Title: RHEB – Beta/gamma crystallin 'Greek key' domain-containing protein, Equus caballus

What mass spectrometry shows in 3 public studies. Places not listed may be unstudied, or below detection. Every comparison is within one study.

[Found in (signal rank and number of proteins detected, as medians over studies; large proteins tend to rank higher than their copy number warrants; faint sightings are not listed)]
  superficial digital flexor tendon  rank 1300 of 4600 (1 study)
  deep digital flexor tendon  rank 1300 of 3900 (1 study)
  common digital extensor tendon  rank 1400 of 3800 (1 study)
  articular cartilage  rank 1300 of 3000 (1 study)
  right atrium  rank 2800 of 4800 (1 study)
  right ventricle  rank 2800 of 4600 (1 study)
  left atrium  rank 2900 of 4500 (1 study)
  left ventricle  rank 3000 of 4500 (1 study)